## Chlamydomonas reinhardtii CHLRE_17g709400v5 – (1 of 2) PTHR12894 - CNH DOMAIN CONTAINING

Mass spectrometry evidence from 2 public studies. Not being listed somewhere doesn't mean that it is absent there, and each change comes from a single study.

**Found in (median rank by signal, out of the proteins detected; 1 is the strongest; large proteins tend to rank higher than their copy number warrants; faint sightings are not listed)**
• cultured cells; #7400 of 11000 (1 study)

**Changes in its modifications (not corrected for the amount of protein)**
• S1130 phosphorylation (CHLRE_17g709400v5): high light for 24 h vs normal light — Chlamydomonas reinhardtii cells grown photoautotrophically in TP medium (strains CC-124, CC-125 and CC-4375 IFT46::YFP) — 2.4× higher (n=12)
• S1197 phosphorylation (CHLRE_17g709400v5): high light for 24 h vs normal light — Chlamydomonas reinhardtii cells grown photoautotrophically in TP medium (strains CC-124, CC-125 and CC-4375 IFT46::YFP) — 2× higher (n=12)